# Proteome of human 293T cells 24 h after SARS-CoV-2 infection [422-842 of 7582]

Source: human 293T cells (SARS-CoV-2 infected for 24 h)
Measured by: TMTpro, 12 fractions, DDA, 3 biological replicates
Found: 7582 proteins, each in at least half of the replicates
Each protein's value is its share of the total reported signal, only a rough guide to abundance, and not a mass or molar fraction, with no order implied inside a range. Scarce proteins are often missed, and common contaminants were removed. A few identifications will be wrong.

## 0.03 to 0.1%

| gene name | protein name |
| --- | --- |
| ABCD3 | ATP-binding cassette sub-family D member 3 |
| ABCF1 | ATP-binding cassette sub-family F member 1 |
| ABCF2 | ATP-binding cassette sub-family F member 2 |
| ACACA | Acetyl-CoA carboxylase 1 |
| ACADM | Medium-chain specific acyl-CoA dehydrogenase, mitochondrial |
| ACAT2 | Acetyl-CoA acetyltransferase, cytosolic |
| ACIN1 | Apoptotic chromatin condensation inducer in the nucleus |
| ACOT7 | Cytosolic acyl coenzyme A thioester hydrolase |
| ACSL3 | Fatty acid CoA ligase Acsl3 |
| ACSL4 | Long-chain-fatty-acid--CoA ligase 4 |
| ACTN1 | Alpha-actinin-1 |
| ACTR2 | Actin-related protein 2 |
| ACTR3 | Actin-related protein 3 |
| AFG3L2 | Mitochondrial inner membrane m-AAA protease component AFG3L2 |
| AGPS | Alkyldihydroxyacetonephosphate synthase, peroxisomal |
| AIFM1 | Apoptosis-inducing factor 1, mitochondrial |
| AIMP1 | Aminoacyl tRNA synthase complex-interacting multifunctional protein 1 |
| AK2 | Adenylate kinase 2, mitochondrial |
| ALDH7A1 | Alpha-aminoadipic semialdehyde dehydrogenase |
| ALDH9A1 | 4-trimethylaminobutyraldehyde dehydrogenase |
| ALYREF | THO complex subunit 4 |
| AMOT | Angiomotin |
| ANP32B | Acidic leucine-rich nuclear phosphoprotein 32 family member B |
| ANXA5 | Annexin A5 |
| AP2B1 | AP-2 complex subunit beta |
| AP2M1 | AP-2 complex subunit mu |
| APEX1 | DNA repair nuclease/redox regulator APEX1 |
| API5 | Apoptosis inhibitor 5 |
| APMAP | Adipocyte plasma membrane-associated protein |
| ARF1 | ADP-ribosylation factor 1 |
| ARPC2 | Actin-related protein 2/3 complex subunit 2 |
| ASNS | Asparagine synthetase [glutamine-hydrolyzing] |
| ATAD3B | ATPase family AAA domain-containing protein 3B |
| ATP1B3 | Sodium/potassium-transporting ATPase subunit beta-3 |
| ATP5PB | ATP synthase peripheral stalk subunit b, mitochondrial |
| ATP5PD | ATP synthase peripheral stalk subunit d, mitochondrial |
| ATP6V1A | V-type proton ATPase catalytic subunit A |
| ATXN2L | Ataxin-2-like protein |
| BAZ1B | Tyrosine-protein kinase BAZ1B |
| BLMH | Bleomycin hydrolase |
| BRIX1 | Ribosome biogenesis protein BRX1 homolog |
| BTF3 | Transcription factor BTF3 |
| BUB3 | Mitotic checkpoint protein BUB3 |
| C1QBP | Complement component 1 Q subcomponent-binding protein, mitochondrial |
| CAD | Multifunctional protein CAD |
| CALD1 | Caldesmon |
| CALU | Calumenin |
| CAPZA1 | F-actin-capping protein subunit alpha-1 |
| CAPZB | F-actin-capping protein subunit beta |
| CBX3 | Chromobox protein homolog 3 |
| CBX5 | Chromobox protein homolog 5 |
| CCDC47 | PAT complex subunit CCDC47 |
| CDC37 | Hsp90 co-chaperone Cdc37 |
| CDC42 | Cell division control protein 42 homolog |
| CDK1 | Cyclin-dependent kinase 1 |
| CEBPZ | CCAAT/enhancer-binding protein zeta |
| CHERP | Calcium homeostasis endoplasmic reticulum protein |
| CHORDC1 | Cysteine and histidine-rich domain-containing protein 1 |
| CLUH | Clustered mitochondria protein homolog |
| CNN3 | Calponin-3 |
| CNOT1 | CCR4-NOT transcription complex subunit 1 |
| COPG1 | Coatomer subunit gamma-1 |
| COPS2 | COP9 signalosome complex subunit 2 |
| COPS4 | COP9 signalosome complex subunit 4 |
| COPS6 | COP9 signalosome complex subunit 6 |
| CORO1C | Coronin-1C |
| COX4I1 | Cytochrome c oxidase subunit 4 isoform 1, mitochondrial |
| CPNE3 | Copine-3 |
| CPS1 | Carbamoyl-phosphate synthase [ammonia], mitochondrial |
| CSNK2A1 | Casein kinase II subunit alpha |
| CSTF3 | Cleavage stimulation factor subunit 3 |
| CTNNA1 | Catenin alpha-1 |
| CTPS1 | CTP synthase 1 |
| CUL1 | Cullin-1 |
| CUL2 | Cullin-2 |
| DBN1 | Drebrin |
| DCXR | L-xylulose reductase |
| DDX27 | Probable ATP-dependent RNA helicase DDX27 |
| DEK | Protein DEK |
| DIAPH1 | Protein diaphanous homolog 1 |
| DKC1 | H/ACA ribonucleoprotein complex subunit DKC1 |
| DLAT | Dihydrolipoyllysine-residue acetyltransferase component of pyruvate dehydrogenase complex, mitochondrial |
| DNAJA2 | DnaJ homolog subfamily A member 2 |
| DNAJC7 | DnaJ homolog subfamily C member 7 |
| DNAJC8 | DnaJ homolog subfamily C member 8 |
| DNM1L | Dynamin-1-like protein |
| DNMT1 | DNA (cytosine-5)-methyltransferase 1 |
| DTYMK | Thymidylate kinase |
| DYNLL1 | Dynein light chain 1, cytoplasmic |
| ECPAS | Proteasome adapter and scaffold protein ECM29 |
| EDF1 | Endothelial differentiation-related factor 1 |
| EEF1D | Elongation factor 1-delta |
| EIF1AX | Eukaryotic translation initiation factor 1A, X-chromosomal |
| EIF2S2 | Eukaryotic translation initiation factor 2 subunit 2 |
| EIF3E | Eukaryotic translation initiation factor 3 subunit E |
| EIF3H | Eukaryotic translation initiation factor 3 subunit H |
| EIF3M | Eukaryotic translation initiation factor 3 subunit M |
| EIF4G2 | Eukaryotic translation initiation factor 4 gamma 2 |
| EIF4H | Eukaryotic translation initiation factor 4H |
| EIF5 | Eukaryotic translation initiation factor 5 |
| ELAC2 | Zinc phosphodiesterase ELAC protein 2 |
| EPB41L2 | Band 4.1-like protein 2 |
| ERP29 | Endoplasmic reticulum resident protein 29 |
| ESD | S-formylglutathione hydrolase |
| ESYT1 | Extended synaptotagmin-1 |
| ETFA | Electron transfer flavoprotein subunit alpha, mitochondrial |
| ETFB | Electron transfer flavoprotein subunit beta |
| EWSR1 | RNA-binding protein EWS |
| EXOSC10 | Exosome complex component 10 |
| FANCI | Fanconi anemia group I protein |
| FEN1 | Flap endonuclease 1 |
| FH | Fumarate hydratase, mitochondrial |
| FLNC | Filamin-C |
| FTSJ3 | pre-rRNA 2'-O-ribose RNA methyltransferase FTSJ3 |
| FUBP1 | Far upstream element-binding protein 1 |
| FUBP3 | Far upstream element-binding protein 3 |
| FUS | RNA-binding protein FUS |
| GEMIN5 | Gem-associated protein 5 |
| GFM1 | Elongation factor G, mitochondrial |
| GLOD4 | Glyoxalase domain-containing protein 4 |
| GLRX3 | Glutaredoxin-3 |
| GMPS | GMP synthase [glutamine-hydrolyzing] |
| GNL2 | Nucleolar GTP-binding protein 2 |
| GNL3 | Guanine nucleotide-binding protein-like 3 |
| GOLGB1 | Golgin subfamily B member 1 |
| GOT1 | Aspartate aminotransferase, cytoplasmic |
| GRPEL1 | GrpE protein homolog 1, mitochondrial |
| GRWD1 | Glutamate-rich WD repeat-containing protein 1 |
| GSS | Glutathione synthetase |
| GTF3C1 | General transcription factor 3C polypeptide 1 |
| GTPBP4 | GTP-binding protein 4 |
| H1-10 | Histone H1.10 |
| H2AZ2 | Histone H2A.V |
| HADH | Hydroxyacyl-coenzyme A dehydrogenase, mitochondrial |
| HADHB | Trifunctional enzyme subunit beta, mitochondrial |
| HCFC1 | Host cell factor 1 |
| HDGF | Hepatoma-derived growth factor |
| HELLS | Lymphoid-specific helicase |
| HINT1 | Adenosine 5'-monophosphoramidase HINT1 |
| HMGA1 | High mobility group protein HMG-I/HMG-Y |
| HMGB3 | High mobility group protein B3 |
| HMGCS1 | Hydroxymethylglutaryl-CoA synthase, cytoplasmic |
| HMGN1 | Non-histone chromosomal protein HMG-14 |
| HNRNPH3 | Heterogeneous nuclear ribonucleoprotein H3 |
| HNRNPUL2 | Heterogeneous nuclear ribonucleoprotein U-like protein 2 |
| HP1BP3 | Heterochromatin protein 1-binding protein 3 |
| HSD17B10 | 3-hydroxyacyl-CoA dehydrogenase type-2 |
| HSPA4L | Heat shock 70 kDa protein 4L |
| IARS2 | Isoleucine--tRNA ligase, mitochondrial |
| IDE | Insulin-degrading enzyme |
| IDH1 | Isocitrate dehydrogenase [NADP] cytoplasmic |
| IDH2 | Isocitrate dehydrogenase [NADP], mitochondrial |
| IPO7 | Importin-7 |
| IRS4 | Insulin receptor substrate 4 |
| ITGB1 | Integrin beta-1 |
| KHDRBS1 | KH domain-containing, RNA-binding, signal transduction-associated protein 1 |
| KPNA2 | Importin subunit alpha-1 |
| LAP3 | Cytosol aminopeptidase |
| LARP1 | La-related protein 1 |
| LETM1 | Mitochondrial proton/calcium exchanger protein |
| LMAN2 | Vesicular integral-membrane protein VIP36 |
| LRPAP1 | Alpha-2-macroglobulin receptor-associated protein |
| MAGED2 | Melanoma-associated antigen D2 |
| MAGOH | Protein mago nashi homolog |
| MAPRE1 | Microtubule-associated protein RP/EB family member 1 |
| MARCKS | Myristoylated alanine-rich C-kinase substrate |
| MDC1 | Mediator of DNA damage checkpoint protein 1 |
| MESD | LRP chaperone MESD |
| MRTO4 | mRNA turnover protein 4 homolog |
| MSH2 | DNA mismatch repair protein Msh2 |
| MSH6 | DNA mismatch repair protein Msh6 |
| MSN | Moesin |
| MTA2 | Metastasis-associated protein MTA2 |
| MTHFD1L | Monofunctional C1-tetrahydrofolate synthase, mitochondrial |
| MTREX | Exosome RNA helicase MTR4 |
| MYDGF | Myeloid-derived growth factor |
| MYL12B | Myosin regulatory light chain 12B |
| MYL6 | Myosin light polypeptide 6 |
| MYO1B | Unconventional myosin-Ib |
| NAA50 | N-alpha-acetyltransferase 50 |
| NAMPT | Nicotinamide phosphoribosyltransferase |
| NAP1L1 | Nucleosome assembly protein 1-like 1 |
| NCAPD2 | Condensin complex subunit 1 |
| NDUFS1 | NADH-ubiquinone oxidoreductase 75 kDa subunit, mitochondrial |
| NME1 | Nucleoside diphosphate kinase A |
| NNT | NAD(P) transhydrogenase, mitochondrial |
| NOC3L | Nucleolar complex protein 3 homolog |
| NOP58 | Nucleolar protein 58 |
| NSF | Vesicle-fusing ATPase |
| NSFL1C | NSFL1 cofactor p47 |
| NSUN2 | RNA cytosine C(5)-methyltransferase NSUN2 |
| NUDT21 | Cleavage and polyadenylation specificity factor subunit 5 |
| NUP133 | Nuclear pore complex protein Nup133 |
| NUP153 | Nuclear pore complex protein Nup153 |
| NUP155 | Nuclear pore complex protein Nup155 |
| NUP210 | Nuclear pore membrane glycoprotein 210 |
| NUP214 | Nuclear pore complex protein Nup214 |
| NUP98 | Nuclear pore complex protein Nup98-Nup96 |
| P4HA1 | Prolyl 4-hydroxylase subunit alpha-1 |
| PABPC4 | Polyadenylate-binding protein 4 |
| PAFAH1B1 | Platelet-activating factor acetylhydrolase IB subunit beta |
| PC | Pyruvate carboxylase, mitochondrial |
| PCBP1 | Poly(rC)-binding protein 1 |
| PCMT1 | Protein-L-isoaspartate(D-aspartate) O-methyltransferase |
| PDHB | Pyruvate dehydrogenase E1 component subunit beta, mitochondrial |
| PDLIM1 | PDZ and LIM domain protein 1 |
| PDS5A | Sister chromatid cohesion protein PDS5 homolog A |
| PDS5B | Sister chromatid cohesion protein PDS5 homolog B |
| PEBP1 | Phosphatidylethanolamine-binding protein 1 |
| PES1 | Pescadillo homolog |
| PFAS | Phosphoribosylformylglycinamidine synthase |
| PGAM5 | Serine/threonine-protein phosphatase PGAM5, mitochondrial |
| PGM1 | Phosphoglucomutase-1 |
| PIN4 | Peptidyl-prolyl cis-trans isomerase NIMA-interacting 4 |
| PITRM1 | Presequence protease, mitochondrial |
| PNN | Pinin |
| PNPT1 | Polyribonucleotide nucleotidyltransferase 1, mitochondrial |
| POLR1A | DNA-directed RNA polymerase I subunit RPA1 |
| POLR2A | DNA-directed RNA polymerase II subunit RPB1 |
| POLR2B | DNA-directed RNA polymerase II subunit RPB2 |
| POR | NADPH--cytochrome P450 reductase |
| PPA2 | Inorganic pyrophosphatase 2, mitochondrial |
| PPID | Peptidyl-prolyl cis-trans isomerase D |
| PPIF | Peptidyl-prolyl cis-trans isomerase F, mitochondrial |
| PPM1G | Protein phosphatase 1G |
| PPP5C | Serine/threonine-protein phosphatase 5 |
| PRDX4 | Peroxiredoxin-4 |
| PRMT5 | Protein arginine N-methyltransferase 5 |
| PRPF40A | Pre-mRNA-processing factor 40 homolog A |
| PRPF6 | Pre-mRNA-processing factor 6 |
| PRRC2C | Protein PRRC2C |
| PSMA2 | Proteasome subunit alpha type-2 |
| PSMA4 | Proteasome subunit alpha type-4 |
| PSMB1 | Proteasome subunit beta type-1 |
| PSMC1 | 26S proteasome regulatory subunit 4 |
| PSMC2 | 26S proteasome regulatory subunit 7 |
| PSMC4 | 26S proteasome regulatory subunit 6B |
| PSMC5 | 26S proteasome regulatory subunit 8 |
| PSMC6 | 26S proteasome regulatory subunit 10B |
| PSMD12 | 26S proteasome non-ATPase regulatory subunit 12 |
| PSMD13 | 26S proteasome non-ATPase regulatory subunit 13 |
| PSMD4 | 26S proteasome non-ATPase regulatory subunit 4 |
| PSME3 | Proteasome activator complex subunit 3 |
| PSPC1 | Paraspeckle component 1 |
| PTGES3 | Prostaglandin E synthase 3 |
| PYCR1 | Pyrroline-5-carboxylate reductase 1, mitochondrial |
| RAB7A | Ras-related protein Rab-7a |
| RAD23B | UV excision repair protein RAD23 homolog B |
| RBM12 | RNA-binding protein 12 |
| RBM25 | RNA-binding protein 25 |
| RCC1 | Regulator of chromosome condensation |
| RCN1 | Reticulocalbin-1 |
| RIF1 | Telomere-associated protein RIF1 |
| RPL18 | Large ribosomal subunit protein eL18 |
| RPL18A | Large ribosomal subunit protein eL20 |
| RPL22 | Large ribosomal subunit protein eL22 |
| RPL30 | Large ribosomal subunit protein eL30 |
| RPL31 | Large ribosomal subunit protein eL31 |
| RPL32 | Large ribosomal subunit protein eL32 |
| RPL37A | Large ribosomal subunit protein eL43 |
| RPN2 | Dolichyl-diphosphooligosaccharide--protein glycosyltransferase subunit 2 |
| RPS12 | Small ribosomal subunit protein eS12 |
| RPS24 | Small ribosomal subunit protein eS24 |
| RPS25 | Small ribosomal subunit protein eS25 |
| RPS5 | Small ribosomal subunit protein uS7 |
| RPS8 | Small ribosomal subunit protein eS8 |
| RPSA | Small ribosomal subunit protein uS2 |
| RRM2 | Ribonucleoside-diphosphate reductase subunit M2 |
| RRP1 | Ribosomal RNA processing protein 1 homolog A |
| RRP12 | RRP12-like protein |
| SAFB | Scaffold attachment factor B1 |
| SARNP | SAP domain-containing ribonucleoprotein |
| SBDS | Ribosome maturation protein SBDS |
| SCP2 | Sterol carrier protein 2 |
| SDHB | Succinate dehydrogenase [ubiquinone] iron-sulfur subunit, mitochondrial |
| SEC31A | Protein transport protein Sec31A |
| SEC63 | Translocation protein SEC63 homolog |
| SEPTIN7 | Septin-7 |
| SET | Protein SET |
| SF3A3 | Splicing factor 3A subunit 3 |
| SFXN1 | Sideroflexin-1 |
| SLC25A11 | Mitochondrial 2-oxoglutarate/malate carrier protein |
| SLC25A13 | Electrogenic aspartate/glutamate antiporter SLC25A13, mitochondrial |
| SLC3A2 | Amino acid transporter heavy chain SLC3A2 |
| SMU1 | WD40 repeat-containing protein SMU1 |
| SNRNP70 | U1 small nuclear ribonucleoprotein 70 kDa |
| SNRPA1 | U2 small nuclear ribonucleoprotein A' |
| SNRPD1 | Small nuclear ribonucleoprotein Sm D1 |
| SON | Protein SON |
| SPCS2 | Signal peptidase complex subunit 2 |
| SRP14 | Signal recognition particle 14 kDa protein |
| SRP68 | Signal recognition particle subunit SRP68 |
| SRP72 | Signal recognition particle subunit SRP72 |
| SRRM2 | Serine/arginine repetitive matrix protein 2 |
| SRSF1 | Serine/arginine-rich splicing factor 1 |
| SRSF6 | Serine/arginine-rich splicing factor 6 |
| SRSF7 | Serine/arginine-rich splicing factor 7 |
| SRSF9 | Serine/arginine-rich splicing factor 9 |
| SSBP1 | Single-stranded DNA-binding protein, mitochondrial |
| STAU1 | Double-stranded RNA-binding protein Staufen homolog 1 |
| STMN1 | Stathmin |
| SUCLA2 | Succinate--CoA ligase [ADP-forming] subunit beta, mitochondrial |
| SUGT1 | Protein SGT1 homolog |
| SUPT6H | Transcription elongation factor SPT6 |
| TBCA | Tubulin-specific chaperone A |
| TCERG1 | Transcription elongation regulator 1 |
| TECR | Very-long-chain enoyl-CoA reductase |
| THOC2 | THO complex subunit 2 |
| THRAP3 | Thyroid hormone receptor-associated protein 3 |
| TMED9 | Transmembrane emp24 domain-containing protein 9 |
| TOMM40 | Mitochondrial import receptor subunit TOM40 homolog |
| TOP2B | DNA topoisomerase 2-beta |
| TPP2 | Tripeptidyl-peptidase 2 |
| TRA2B | Transformer-2 protein homolog beta |
| TRMT10C | tRNA methyltransferase 10 homolog C |
| TXN | Thioredoxin |
| U2AF1 | Splicing factor U2AF 35 kDa subunit |
| U2SURP | U2 snRNP-associated SURP motif-containing protein |
| UBA2 | SUMO-activating enzyme subunit 2 |
| UBE2M | NEDD8-conjugating enzyme Ubc12 |
| UBE2N | Ubiquitin-conjugating enzyme E2 N |
| UQCRB | Cytochrome b-c1 complex subunit 7 |
| USP14 | Ubiquitin carboxyl-terminal hydrolase 14 |
| USP7 | Ubiquitin carboxyl-terminal hydrolase 7 |
| USP9X | Ubiquitin carboxyl-terminal hydrolase 9X |
| UTP20 | Small subunit processome component 20 homolog |
| VAPA | Vesicle-associated membrane protein-associated protein A |
| VAPB | Vesicle-associated membrane protein-associated protein B/C |
| VPS35 | Vacuolar protein sorting-associated protein 35 |
| WDR1 | WD repeat-containing protein 1 |
| WDR12 | Ribosome biogenesis protein WDR12 |
| WDR36 | WD repeat-containing protein 36 |
| WDR43 | WD repeat-containing protein 43 |
| XPO5 | Exportin-5 |
| XRN2 | 5'-3' exoribonuclease 2 |
| YME1L1 | ATP-dependent zinc metalloprotease YME1L1 |
| YWHAG | 14-3-3 protein gamma |
| YWHAH | 14-3-3 protein eta |
| YWHAQ | 14-3-3 protein theta |
| ZC3H15 | Zinc finger CCCH domain-containing protein 15 |
| ZFR | Zinc finger RNA-binding protein |
| ZNF638 | Zinc finger protein 638 |

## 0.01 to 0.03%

| symbol | name | organism |
| --- | --- | --- |
| ADSL | Adenylosuccinate lyase | Homo sapiens |
| AIMP2 | Aminoacyl tRNA synthase complex-interacting multifunctional protein 2 | Homo sapiens |
| ALDH1B1 | Aldehyde dehydrogenase X, mitochondrial | Homo sapiens |
| ALDH2 | Aldehyde dehydrogenase, mitochondrial | Homo sapiens |
| BMS1 | Ribosome biogenesis protein BMS1 homolog | Homo sapiens |
| CBR1 | Carbonyl reductase [NADPH] 1 | Homo sapiens |
| CBS | Cystathionine beta-synthase-like protein | Homo sapiens |
| CLIC1 | Chloride intracellular channel protein 1 | Homo sapiens |
| CPD | Carboxypeptidase D | Homo sapiens |
| CPSF6 | Cleavage and polyadenylation specificity factor subunit 6 | Homo sapiens |
| CPT2 | Carnitine O-palmitoyltransferase 2, mitochondrial | Homo sapiens |
| CTNNBL1 | Beta-catenin-like protein 1 | Homo sapiens |
| CTSD | Cathepsin D | Homo sapiens |
| DARS2 | Aspartate--tRNA ligase, mitochondrial | Homo sapiens |
| DCTN1 | Dynactin subunit 1 | Homo sapiens |
| DCTN2 | Dynactin subunit 2 | Homo sapiens |
| DDOST | Dolichyl-diphosphooligosaccharide--protein glycosyltransferase 48 kDa subunit | Homo sapiens |
| DDX54 | ATP-dependent RNA helicase DDX54 | Homo sapiens |
| DDX6 | Probable ATP-dependent RNA helicase DDX6 | Homo sapiens |
| DLST | Dihydrolipoyllysine-residue succinyltransferase component of 2-oxoglutarate dehydrogenase complex, mitochondrial | Homo sapiens |
| ECH1 | Delta(3,5)-Delta(2,4)-dienoyl-CoA isomerase, mitochondrial | Homo sapiens |
| EDC4 | Enhancer of mRNA-decapping protein 4 | Homo sapiens |
| EIF2B1 | Translation initiation factor eIF2B subunit alpha | Homo sapiens |
| EIF3F | Eukaryotic translation initiation factor 3 subunit F | Homo sapiens |
| ELOB | Elongin-B | Homo sapiens |
| ERH | Enhancer of rudimentary homolog | Homo sapiens |
| GSR | Glutathione reductase, mitochondrial | Homo sapiens |
| GSTO1 | Glutathione S-transferase omega-1 | Homo sapiens |
| HDAC2 | Histone deacetylase 2 | Homo sapiens |
| HIBCH | 3-hydroxyisobutyryl-CoA hydrolase, mitochondrial | Homo sapiens |
| HK1 | Hexokinase-1 | Homo sapiens |
| HK2 | Hexokinase-2 | Homo sapiens |
| HMGN2 | Non-histone chromosomal protein HMG-17 | Homo sapiens |
| JUP | Junction plakoglobin | Homo sapiens |
| LMAN1 | Protein ERGIC-53 | Homo sapiens |
| LRRC47 | Leucine-rich repeat-containing protein 47 | Homo sapiens |
| LYAR | Cell growth-regulating nucleolar protein | Homo sapiens |
| MAPK1 | Mitogen-activated protein kinase 1 | Homo sapiens |
| MRPL12 | Large ribosomal subunit protein bL12m | Homo sapiens |
| MYO6 | Unconventional myosin-VI | Homo sapiens |
| NCAPG | Condensin complex subunit 3 | Homo sapiens |
| NCKAP1 | Nck-associated protein 1 | Homo sapiens |
| NUFIP2 | FMR1-interacting protein NUFIP2 | Homo sapiens |
| PFDN2 | Prefoldin subunit 2 | Homo sapiens |
| PIN1 | Peptidyl-prolyl cis-trans isomerase NIMA-interacting 1 | Homo sapiens |
| PPIL1 | Peptidyl-prolyl cis-trans isomerase-like 1 | Homo sapiens |
| PRKAR2A | cAMP-dependent protein kinase type II-alpha regulatory subunit | Homo sapiens |
| PRRC2A | Protein PRRC2A | Homo sapiens |
| PSMB5 | Proteasome subunit beta type-5 | Homo sapiens |
| PWP2 | Periodic tryptophan protein 2 homolog | Homo sapiens |
| RBM28 | RNA-binding protein 28 | Homo sapiens |
| RDX | Radixin | Homo sapiens |
| RECQL | ATP-dependent DNA helicase Q1 | Homo sapiens |
| RFC4 | Replication factor C subunit 4 | Homo sapiens |
| RPL36 | Large ribosomal subunit protein eL36 | Homo sapiens |
| RPLP1 | Large ribosomal subunit protein P1 | Homo sapiens |
| RPS15 | Small ribosomal subunit protein uS19 | Homo sapiens |
| RPS21 | Small ribosomal subunit protein eS21 | Homo sapiens |
| S | Spike glycoprotein | Severe acute respiratory syndrome coronavirus 2 |
| SAFB2 | Scaffold attachment factor B2 | Homo sapiens |
| SEC24C | Protein transport protein Sec24C | Homo sapiens |
| SKIC8 | Superkiller complex protein 8 | Homo sapiens |
| SNRPG | Small nuclear ribonucleoprotein G | Homo sapiens |
| SRM | Spermidine synthase | Homo sapiens |
| SRPRB | Signal recognition particle receptor subunit beta | Homo sapiens |
| SUMO1 | Small ubiquitin-related modifier 1 | Homo sapiens |
| TBL3 | Transducin beta-like protein 3 | Homo sapiens |
| TFG | Protein TFG | Homo sapiens |
| TJP1 | Tight junction protein 1 | Homo sapiens |
| TPM3 | Tropomyosin alpha-3 chain | Homo sapiens |
| TTC1 | Tetratricopeptide repeat protein 1 | Homo sapiens |
| UBTF | Nucleolar transcription factor 1 | Homo sapiens |
| UMPS | Uridine 5'-monophosphate synthase | Homo sapiens |
| UNC45A | Protein unc-45 homolog A | Homo sapiens |
| VBP1 | Prefoldin subunit 3 | Homo sapiens |
| VRK1 | Serine/threonine-protein kinase VRK1 | Homo sapiens |
| WDR82 | WD repeat-containing protein 82 | Homo sapiens |
| XPO7 | Exportin-7 | Homo sapiens |
| YBX1 | Y-box-binding protein 1 | Homo sapiens |